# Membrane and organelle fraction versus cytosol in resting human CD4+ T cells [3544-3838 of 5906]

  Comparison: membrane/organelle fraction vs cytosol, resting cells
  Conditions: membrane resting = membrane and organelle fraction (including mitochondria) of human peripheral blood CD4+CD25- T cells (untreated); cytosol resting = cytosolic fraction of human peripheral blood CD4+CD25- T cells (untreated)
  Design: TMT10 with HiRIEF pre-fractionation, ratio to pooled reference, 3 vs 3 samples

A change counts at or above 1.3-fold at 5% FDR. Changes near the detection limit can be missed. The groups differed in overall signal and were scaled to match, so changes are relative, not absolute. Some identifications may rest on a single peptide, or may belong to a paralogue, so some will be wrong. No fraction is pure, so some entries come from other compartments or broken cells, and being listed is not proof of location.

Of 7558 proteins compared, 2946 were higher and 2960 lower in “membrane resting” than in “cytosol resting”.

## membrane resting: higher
HNRNPC (Heterogeneous nuclear ribonucleoproteins C1/C2): 2.4×, 3/3 agree; MED13 (Mediator of RNA polymerase II transcription subunit 13): 2.4×, 3/3 agree; IL18R1 (Interleukin-18 receptor 1): 2.4×, 3/3 agree; TMEM143 (transmembrane protein 143): 2.4×, 2/2 agree; FAM171A1 (Protein FAM171A1): 2.4×, 2/2 agree; UGGT1 (UDP-glucose:glycoprotein glucosyltransferase 1): 2.4×, 3/3 agree; HGSNAT (Heparan-alpha-glucosaminide N-acetyltransferase): 2.4×, 3/3 agree; GPATCH8 (G patch domain-containing protein 8): 2.4×, 3/3 agree; SELL (L-selectin): 2.4×, 3/3 agree; SLAMF1 (Signaling lymphocytic activation molecule): 2.4×, 3/3 agree; PTGER4 (Prostaglandin E2 receptor EP4 subtype): 2.4×, 2/2 agree; GDPD1 (Lysophospholipase D GDPD1): 2.4×, 3/3 agree; ITGA5 (Integrin alpha-5): 2.4×, 3/3 agree; AMACR (alpha-methylacyl-CoA racemase): 2.4×, 2/2 agree; ABHD16A (Phosphatidylserine lipase ABHD16A): 2.4×, 3/3 agree; CD38 (ADP-ribosyl cyclase/cyclic ADP-ribose hydrolase 1): 2.4×, 3/3 agree; GOSR2 (golgi SNAP receptor complex member 2): 2.4×, 3/3 agree; ARID1B (AT-rich interactive domain-containing protein 1B): 2.4×, 3/3 agree; ERO1A (ERO1-like protein alpha): 2.4×, 3/3 agree; CPSF6 (cleavage and polyadenylation specific factor 6): 2.4×, 3/3 agree; FGFR1OP2 (FGFR1 oncogene partner 2): 2.4×, 3/3 agree; MTFR1 (mitochondrial fission regulator 1): 2.4×, 3/3 agree; PIGX (GPI alpha-1,4-mannosyltransferase I, stabilizing subunit): 2.4×, 3/3 agree; RPP25 (Ribonuclease P protein subunit p25): 2.4×, 3/3 agree; ADNP (Activity-dependent neuroprotector homeobox protein): 2.4×, 3/3 agree; PORCN (Protein-serine O-palmitoleoyltransferase porcupine): 2.4×, 2/2 agree; FDX2 (Ferredoxin-2, mitochondrial): 2.4×, 3/3 agree; CTDSP1 (CTD small phosphatase 1): 2.4×, 3/3 agree.
LGALS9 (Galectin-9): 2.4×, 3/3 agree; NOA1 (Nitric oxide-associated protein 1): 2.4×, 3/3 agree; RNF149 (E3 ubiquitin-protein ligase RNF149): 2.4×, 3/3 agree; PC (Pyruvate carboxylase, mitochondrial): 2.4×, 3/3 agree; METTL8 (methyltransferase like 8): 2.4×, 3/3 agree; RNF40 (E3 ubiquitin-protein ligase BRE1B): 2.4×, 3/3 agree; DPAGT1 (UDP-N-acetylglucosamine--dolichyl-phosphate N-acetylglucosaminephosphotransferase): 2.4×, 3/3 agree; SRBD1 (S1 RNA-binding domain-containing protein 1): 2.4×, 3/3 agree; KLF16 (Krueppel-like factor 16): 2.4×, 3/3 agree; NUBPL (Iron-sulfur cluster transfer protein NUBPL): 2.4×, 3/3 agree; UBE2G2 (Ubiquitin-conjugating enzyme E2 G2): 2.4×, 3/3 agree; RBM33 (RNA-binding protein 33): 2.4×, 3/3 agree; HBP1 (HMG box-containing protein 1): 2.4×, 3/3 agree; RAB1B (Ras-related protein Rab-1B): 2.4×, 3/3 agree; RER1 (Protein RER1): 2.4×, 3/3 agree; RAB21 (Ras-related protein Rab-21): 2.4×, 3/3 agree; WAC (WW domain-containing adapter protein with coiled-coil): 2.4×, 3/3 agree; SPG21 (Maspardin): 2.4×, 3/3 agree; DNAJB9 (DnaJ homolog subfamily B member 9): 2.4×, 3/3 agree; HNRNPA2B1 (Heterogeneous nuclear ribonucleoproteins A2/B1): 2.4×, 3/3 agree; ATP5F1A (ATP synthase F(1) complex subunit alpha, mitochondrial): 2.4×, 3/3 agree; C16orf54 (Transmembrane protein C16orf54): 2.4×, 3/3 agree; PRPF40B (pre-mRNA processing factor 40 homolog B): 2.4×, 3/3 agree; ZC3H10 (Zinc finger CCCH domain-containing protein 10): 2.4×, 3/3 agree; TRBV24-1 (T cell receptor beta variable 24-1): 2.4×, 3/3 agree; MBD2 (Methyl-CpG-binding domain protein 2): 2.4×, 3/3 agree; SP1 (Transcription factor Sp1): 2.4×, 3/3 agree; CBX1 (Chromobox protein homolog 1): 2.4×, 3/3 agree.
NCBP2 (Nuclear cap-binding protein subunit 2): 2.4×, 3/3 agree; MED7 (Mediator of RNA polymerase II transcription subunit 7): 2.4×, 3/3 agree; ATRX (Transcriptional regulator ATRX): 2.4×, 3/3 agree; BTN2A1 (Butyrophilin subfamily 2 member A1): 2.4×, 3/3 agree; PDZD8 (PDZ domain-containing protein 8): 2.4×, 3/3 agree; C2orf49 (chromosome 2 open reading frame 49): 2.3×, 3/3 agree; ITGAV (Integrin alpha-V): 2.3×, 3/3 agree; CRNKL1 (Crooked neck-like protein 1): 2.3×, 3/3 agree; CDK11A (Cyclin-dependent kinase 11A): 2.3×, 3/3 agree; RFC1 (Replication factor C subunit 1): 2.3×, 3/3 agree; MED24 (Mediator of RNA polymerase II transcription subunit 24): 2.3×, 3/3 agree; TRAV29DV5 (T cell receptor alpha variable 29/delta variable 5): 2.3×, 2/2 agree; ATF7IP (Activating transcription factor 7-interacting protein 1): 2.3×, 3/3 agree; VARS2 (valyl-tRNA synthetase 2, mitochondrial): 2.3×, 3/3 agree; DHRS13 (Dehydrogenase/reductase SDR family member 13): 2.3×, 3/3 agree; HLA-A (HLA class I histocompatibility antigen, A alpha chain): 2.3×, 3/3 agree; SMARCD2 (SWI/SNF related, matrix associated, actin dependent regulator of chromatin, subfamily d, member 2): 2.3×, 3/3 agree; DEAF1 (Deformed epidermal autoregulatory factor 1 homolog): 2.3×, 3/3 agree; HNRNPA3 (Heterogeneous nuclear ribonucleoprotein A3): 2.3×, 3/3 agree; STRN (Striatin): 2.3×, 3/3 agree; SLC30A6 (solute carrier family 30 member 6): 2.3×, 3/3 agree; CHD3 (chromodomain helicase DNA binding protein 3): 2.3×, 3/3 agree; MTHFS (5-formyltetrahydrofolate cyclo-ligase): 2.3×, 3/3 agree; ENSP00000485630.2: 2.3×, 3/3 agree; HNRNPA0 (Heterogeneous nuclear ribonucleoprotein A0): 2.3×, 3/3 agree; U2SURP (U2 snRNP-associated SURP motif-containing protein): 2.3×, 3/3 agree; ACVR1 (Activin receptor type-1): 2.3×, 3/3 agree; TMEM87B (Transmembrane protein 87B): 2.3×, 3/3 agree.
TMEM35B (Transmembrane protein 35B): 2.3×, 3/3 agree; YIPF6 (Protein YIPF6): 2.3×, 3/3 agree; SLC25A46 (Mitochondrial outer membrane protein SLC25A46): 2.3×, 3/3 agree; CD200R1 (Cell surface glycoprotein CD200 receptor 1): 2.3×, 3/3 agree; DAXX (Death domain-associated protein 6): 2.3×, 3/3 agree; NBN (Nibrin): 2.3×, 3/3 agree; CLASRP (CLK4-associating serine/arginine rich protein): 2.3×, 3/3 agree; HVCN1 (Voltage-gated hydrogen channel 1): 2.3×, 3/3 agree; ENPP4 (Bis(5'-adenosyl)-triphosphatase ENPP4): 2.3×, 3/3 agree; SREK1IP1 (Protein SREK1IP1): 2.3×, 3/3 agree; GPR183 (G-protein coupled receptor 183): 2.3×, 3/3 agree; KIFBP (KIF-binding protein): 2.3×, 3/3 agree; SRSF6 (Serine/arginine-rich splicing factor 6): 2.3×, 3/3 agree; FAM76B (family with sequence similarity 76 member B): 2.3×, 3/3 agree; CD59 (CD59 molecule): 2.3×, 3/3 agree; BTN3A1 (Butyrophilin subfamily 3 member A1): 2.3×, 3/3 agree; SRSF11 (Serine/arginine-rich splicing factor 11): 2.3×, 3/3 agree; SLC25A29 (Mitochondrial basic amino acids transporter): 2.3×, 2/2 agree; PPHLN1 (Periphilin-1): 2.3×, 3/3 agree; ACBD5 (Acyl-CoA-binding domain-containing protein 5): 2.3×, 3/3 agree; SIN3A (Paired amphipathic helix protein Sin3a): 2.3×, 3/3 agree; NDUFC1 (NADH dehydrogenase [ubiquinone] 1 subunit C1, mitochondrial): 2.3×, 3/3 agree; HYCC1 (Hyccin): 2.3×, 2/2 agree; USP30 (ubiquitin specific peptidase 30): 2.3×, 2/2 agree; SLC25A23 (Mitochondrial adenyl nucleotide antiporter SLC25A23): 2.3×, 3/3 agree; HLA-DPB1 (HLA class II histocompatibility antigen, DP beta 1 chain): 2.3×, 3/3 agree; TRIM13 (E3 ubiquitin-protein ligase TRIM13): 2.3×, 3/3 agree; FDFT1 (Squalene synthase): 2.3×, 3/3 agree.
RBM4 (RNA-binding protein 4): 2.3×, 3/3 agree; SLC41A3 (Solute carrier family 41 member 3): 2.3×, 3/3 agree; ZDHHC17 (Palmitoyltransferase ZDHHC17): 2.3×, 2/2 agree; FYTTD1 (UAP56-interacting factor): 2.3×, 3/3 agree; DDX46 (Probable ATP-dependent RNA helicase DDX46): 2.3×, 2/2 agree; LGALS8 (Galectin-8): 2.3×, 3/3 agree; ABHD6 (Monoacylglycerol lipase ABHD6): 2.3×, 3/3 agree; MGAT4A (Alpha-1,3-mannosyl-glycoprotein 4-beta-N-acetylglucosaminyltransferase A): 2.3×, 3/3 agree; SRSF10 (Serine/arginine-rich splicing factor 10): 2.3×, 3/3 agree; YIPF3 (Yip1 domain family member 3): 2.3×, 3/3 agree; MYC (Myc proto-oncogene protein): 2.3×, 2/2 agree; BRD3 (Bromodomain-containing protein 3): 2.3×, 3/3 agree; HNRNPD (Heterogeneous nuclear ribonucleoprotein D0): 2.3×, 3/3 agree; ENSP00000447000.1: 2.3×, 3/3 agree; RAB15 (Ras-related protein Rab-15): 2.3×, 3/3 agree; ANTXR2 (anthrax toxin receptor 2): 2.3×, 3/3 agree; ATXN7 (Ataxin-7): 2.3×, 3/3 agree; GOLGA1 (Golgin subfamily A member 1): 2.3×, 3/3 agree; MRM2 (rRNA methyltransferase 2, mitochondrial): 2.3×, 3/3 agree; GTPBP8 (GTP-binding protein 8): 2.3×, 3/3 agree; SMARCC1 (SWI/SNF complex subunit SMARCC1): 2.3×, 3/3 agree; CHMP6 (Charged multivesicular body protein 6): 2.3×, 3/3 agree; PSEN1 (presenilin 1): 2.3×, 3/3 agree; ZNF326 (DBIRD complex subunit ZNF326): 2.3×, 3/3 agree; RHOH (Rho-related GTP-binding protein RhoH): 2.3×, 3/3 agree; ATP11C (ATPase phospholipid transporting 11C): 2.3×, 3/3 agree; MTREX (Exosome RNA helicase MTR4): 2.3×, 3/3 agree; TRAV26-1 (T cell receptor alpha variable 26-1): 2.3×, 2/2 agree.
PI4K2A (Phosphatidylinositol 4-kinase type 2-alpha): 2.3×, 3/3 agree; PDS5A (Sister chromatid cohesion protein PDS5 homolog A): 2.3×, 3/3 agree; TMEM243 (Transmembrane protein 243): 2.2×, 2/2 agree; SAP30 (Histone deacetylase complex subunit SAP30): 2.2×, 3/3 agree; MTERF1 (mitochondrial transcription termination factor 1): 2.2×, 3/3 agree; NUDT21 (Cleavage and polyadenylation specificity factor subunit 5): 2.2×, 3/3 agree; RNF20 (E3 ubiquitin-protein ligase BRE1A): 2.2×, 3/3 agree.

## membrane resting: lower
MON1B (Vacuolar fusion protein MON1 homolog B): 2.2×, 3/3 agree; PIH1D1 (PIH1 domain-containing protein 1): 2.2×, 3/3 agree; PTAR1 (Protein prenyltransferase alpha subunit repeat-containing protein 1): 2.2×, 3/3 agree; HEATR6 (HEAT repeat-containing protein 6): 2.2×, 3/3 agree; TTC3 (tetratricopeptide repeat domain 3): 2.2×, 2/2 agree; SPECC1 (Cytospin-B): 2.2×, 3/3 agree; COL18A1 (collagen type XVIII alpha 1 chain): 2.2×, 2/2 agree; RPLP0 (Large ribosomal subunit protein uL10): 2.2×, 3/3 agree; PTPN18 (protein tyrosine phosphatase, non-receptor type 18): 2.2×, 3/3 agree; DHX29 (ATP-dependent RNA helicase DHX29): 2.2×, 3/3 agree; SEC23IP (SEC23-interacting protein): 2.2×, 3/3 agree; POMP (Proteasome maturation protein): 2.2×, 3/3 agree; CD2AP (CD2-associated protein): 2.2×, 3/3 agree; IQGAP2 (Ras GTPase-activating-like protein IQGAP2): 2.2×, 3/3 agree; TMED8 (Protein TMED8): 2.2×, 3/3 agree; CDC37 (Hsp90 co-chaperone Cdc37): 2.2×, 3/3 agree; ALOX15 (Polyunsaturated fatty acid lipoxygenase ALOX15): 2.2×, 2/2 agree; APOBEC3G (DNA dC->dU-editing enzyme APOBEC-3G): 2.2×, 3/3 agree; ABCF2 (ATP-binding cassette sub-family F member 2): 2.2×, 3/3 agree; VPS37A (Vacuolar protein sorting-associated protein 37A): 2.2×, 3/3 agree; PRKRA (Interferon-inducible double-stranded RNA-dependent protein kinase activator A): 2.2×, 3/3 agree; TICAM1 (TIR domain-containing adapter molecule 1): 2.2×, 3/3 agree; PPP2R2D (Serine/threonine-protein phosphatase 2A 55 kDa regulatory subunit B delta isoform): 2.2×, 3/3 agree; RIOK2 (Serine/threonine-protein kinase RIO2): 2.2×, 2/2 agree; CHMP4A (charged multivesicular body protein 4A): 2.2×, 3/3 agree; CTSB (Cathepsin B): 2.2×, 3/3 agree.
FAM221A (Protein FAM221A): 2.2×, 3/3 agree; MAP4K2 (Mitogen-activated protein kinase kinase kinase kinase 2): 2.2×, 3/3 agree; PEF1 (Peflin): 2.2×, 3/3 agree; GSR (Glutathione reductase, mitochondrial): 2.2×, 3/3 agree; LRRFIP2 (Leucine-rich repeat flightless-interacting protein 2): 2.2×, 3/3 agree; SH2D1A (SH2 domain-containing protein 1A): 2.2×, 3/3 agree; GNE (glucosamine (UDP-N-acetyl)-2-epimerase/N-acetylmannosamine kinase): 2.2×, 3/3 agree; CDAN1 (Codanin-1): 2.2×, 3/3 agree; BIRC2 (baculoviral IAP repeat containing 2): 2.2×, 2/2 agree; CYFIP2 (Cytoplasmic FMR1-interacting protein 2): 2.2×, 3/3 agree; RABEP2 (Rab GTPase-binding effector protein 2): 2.2×, 3/3 agree; CNBP (CCHC-type zinc finger nucleic acid binding protein): 2.2×, 3/3 agree; TRIM46 (Tripartite motif-containing protein 46): 2.2×, 2/2 agree; FBXO44 (F-box only protein 44): 2.2×, 2/2 agree; RPL28 (Large ribosomal subunit protein eL28): 2.2×, 3/3 agree; MTARC2 (Mitochondrial amidoxime reducing component 2): 2.2×, 2/2 agree; STMN3 (Stathmin-3): 2.2×, 2/2 agree; HPS5 (BLOC-2 complex member HPS5): 2.2×, 3/3 agree; SNX16 (sorting nexin 16): 2.2×, 3/3 agree; ZFAND5 (AN1-type zinc finger protein 5): 2.2×, 3/3 agree; MAGED2 (Melanoma-associated antigen D2): 2.2×, 3/3 agree; UBR2 (E3 ubiquitin-protein ligase UBR2): 2.2×, 3/3 agree; GNB1L (Guanine nucleotide-binding protein subunit beta-like protein 1): 2.2×, 3/3 agree; FBXL17 (F-box and leucine rich repeat protein 17): 2.2×, 2/2 agree; SEPSECS (O-phosphoseryl-tRNA(Sec) selenium transferase): 2.2×, 3/3 agree; UBP1 (Upstream-binding protein 1): 2.2×, 3/3 agree.
RFESD (Rieske domain-containing protein): 2.2×, 3/3 agree; PWP1 (PWP1 homolog, endonuclein): 2.2×, 3/3 agree; FHL3 (Four and a half LIM domains protein 3): 2.2×, 3/3 agree; ASDURF (ASNSD1 upstream open reading frame protein): 2.2×, 3/3 agree; TCEB1 (transcription elongation factor B subunit 1): 2.2×, 3/3 agree; PPP3CC (Serine/threonine-protein phosphatase 2B catalytic subunit gamma isoform): 2.2×, 3/3 agree; NADK (NAD kinase): 2.2×, 3/3 agree; TBPL1 (TATA box-binding protein-like 1): 2.1×, 3/3 agree; EIF6 (Eukaryotic translation initiation factor 6): 2.1×, 3/3 agree; LTV1 (Protein LTV1 homolog): 2.1×, 3/3 agree; DIP2B (Disco-interacting protein 2 homolog B): 2.1×, 3/3 agree; OGFOD2 (2-oxoglutarate and iron-dependent oxygenase domain-containing protein 2): 2.1×, 2/2 agree; STAMBP (STAM-binding protein): 2.1×, 3/3 agree; CAMSAP2 (Calmodulin-regulated spectrin-associated protein 2): 2.1×, 3/3 agree; SPG11 (Spatacsin): 2.1×, 3/3 agree; DGKQ (diacylglycerol kinase theta): 2.1×, 3/3 agree; UBA2 (SUMO-activating enzyme subunit 2): 2.1×, 3/3 agree; BANF1 (Barrier-to-autointegration factor): 2.1×, 3/3 agree; RCAN3 (Calcipressin-3): 2.1×, 3/3 agree; GGA2 (ADP-ribosylation factor-binding protein GGA2): 2.1×, 3/3 agree; BABAM2 (BRISC and BRCA1-A complex member 2): 2.1×, 3/3 agree; VPS26B (Vacuolar protein sorting-associated protein 26B): 2.1×, 3/3 agree; EXOC2 (Exocyst complex component 2): 2.1×, 3/3 agree; RIN3 (Ras and Rab interactor 3): 2.1×, 3/3 agree; SEC23A (Sec23 homolog A, coat complex II component): 2.1×, 3/3 agree; BRCC3 (Lys-63-specific deubiquitinase BRCC36): 2.1×, 3/3 agree.
TATDN3 (Deoxyribonuclease TATDN3): 2.1×, 3/3 agree; OSBPL3 (Oxysterol-binding protein-related protein 3): 2.1×, 3/3 agree; ATG2A (Autophagy-related protein 2 homolog A): 2.1×, 3/3 agree; METTL5 (rRNA N(6)-adenosine-methyltransferase METTL5): 2.1×, 3/3 agree; PDCD6 (Programmed cell death protein 6): 2.1×, 2/2 agree; ANKFY1 (ankyrin repeat and FYVE domain containing 1): 2.1×, 3/3 agree; WDR77 (Methylosome protein WDR77): 2.1×, 3/3 agree; ABI3 (ABI gene family member 3): 2.1×, 3/3 agree; EXOC6 (Exocyst complex component 6): 2.1×, 3/3 agree; SON (Protein SON): 2.1×, 2/2 agree; PLCH2 (1-phosphatidylinositol 4,5-bisphosphate phosphodiesterase eta-2): 2.1×, 3/3 agree; TBC1D1 (TBC1 domain family member 1): 2.1×, 3/3 agree; EGLN1 (Egl nine homolog 1): 2.1×, 3/3 agree; OAS3 (2'-5'-oligoadenylate synthase 3): 2.1×, 3/3 agree; ARF4 (ADP-ribosylation factor 4): 2.1×, 3/3 agree; DOCK2 (dedicator of cytokinesis 2): 2.1×, 3/3 agree; SHARPIN (Sharpin): 2.1×, 3/3 agree; COMMD1 (COMM domain-containing protein 1): 2.1×, 3/3 agree; PSMD12 (26S proteasome non-ATPase regulatory subunit 12): 2.1×, 3/3 agree; EHBP1 (EH domain-binding protein 1): 2.1×, 2/2 agree; ADRM1 (Proteasomal ubiquitin receptor ADRM1): 2.1×, 3/3 agree; CHMP1A (charged multivesicular body protein 1A): 2.1×, 3/3 agree; RPL14 (Large ribosomal subunit protein eL14): 2.1×, 3/3 agree; SAMD9L (Sterile alpha motif domain-containing protein 9-like): 2.1×, 3/3 agree; NASP (Nuclear autoantigenic sperm protein): 2.1×, 3/3 agree; OTUD4 (OTU domain-containing protein 4): 2.1×, 3/3 agree.
AGTPBP1 (Cytosolic carboxypeptidase 1): 2.1×, 3/3 agree; PSMC3 (proteasome 26S subunit, ATPase 3): 2.1×, 3/3 agree; ARHGAP5 (Rho GTPase-activating protein 5): 2.1×, 3/3 agree; ENDOV (endonuclease V): 2.1×, 2/2 agree; RPS20 (Small ribosomal subunit protein uS10): 2.1×, 3/3 agree; HERC5 (E3 ISG15--protein ligase HERC5): 2.1×, 3/3 agree; DFFA (DNA fragmentation factor subunit alpha): 2.1×, 3/3 agree; TTI1 (TELO2-interacting protein 1 homolog): 2.1×, 2/2 agree; PRKCI (Protein kinase C iota type): 2.1×, 3/3 agree; PSMD3 (26S proteasome non-ATPase regulatory subunit 3): 2.1×, 3/3 agree; HDAC10 (histone deacetylase 10): 2.1×, 3/3 agree; PSMD8 (26S proteasome non-ATPase regulatory subunit 8): 2.1×, 3/3 agree; CTNNA1 (Catenin alpha-1): 2.1×, 2/2 agree; CCDC6 (Coiled-coil domain-containing protein 6): 2.1×, 3/3 agree; TKT (transketolase): 2.1×, 2/2 agree; AFTPH (Aftiphilin): 2.1×, 3/3 agree; PIN1 (Peptidyl-prolyl cis-trans isomerase NIMA-interacting 1): 2.1×, 3/3 agree; CALCOCO1 (Calcium-binding and coiled-coil domain-containing protein 1): 2.1×, 3/3 agree; NCK2 (Cytoplasmic protein NCK2): 2.1×, 3/3 agree; CCDC50 (Coiled-coil domain-containing protein 50): 2.1×, 2/2 agree; MARK3 (MAP/microtubule affinity-regulating kinase 3): 2.1×, 3/3 agree; RNF214 (RING finger protein 214): 2.1×, 3/3 agree; OAS2 (2'-5'-oligoadenylate synthase 2): 2.1×, 3/3 agree; TRIP4 (Activating signal cointegrator 1): 2.1×, 3/3 agree; ELMO1 (Engulfment and cell motility protein 1): 2.1×, 3/3 agree; ILRUN (Protein ILRUN): 2.1×, 3/3 agree.
CEP41 (Centrosomal protein of 41 kDa): 2.1×, 3/3 agree; CRTC2 (CREB-regulated transcription coactivator 2): 2.1×, 3/3 agree; GAMT (Guanidinoacetate N-methyltransferase): 2.1×, 2/2 agree; RPL19 (ribosomal protein L19): 2.1×, 3/3 agree; PAN2 (PAN2-PAN3 deadenylation complex catalytic subunit PAN2): 2.1×, 3/3 agree; GRIPAP1 (GRIP1-associated protein 1): 2.1×, 3/3 agree; FHOD1 (FH1/FH2 domain-containing protein 1): 2.1×, 3/3 agree; TUT4 (Terminal uridylyltransferase 4): 2.1×, 3/3 agree; TBC1D25 (TBC1 domain family member 25): 2.1×, 3/3 agree; FAM160A2 (family with sequence similarity 160 member A2): 2.1×, 2/2 agree; VPS36 (Vacuolar protein-sorting-associated protein 36): 2.1×, 3/3 agree; PSMD4 (26S proteasome non-ATPase regulatory subunit 4): 2.1×, 3/3 agree; HPF1 (Histone PARylation factor 1): 2.1×, 3/3 agree; SZRD1 (SUZ RNA-binding domain-containing): 2.1×, 3/3 agree; ANKZF1 (tRNA endonuclease ANKZF1): 2.1×, 3/3 agree; FBLL1 (RNA 2'-O-methyltransferase FBLL1): 2.1×, 3/3 agree; UPF1 (Regulator of nonsense transcripts 1): 2.1×, 3/3 agree; VPS18 (Vacuolar protein sorting-associated protein 18 homolog): 2.1×, 3/3 agree.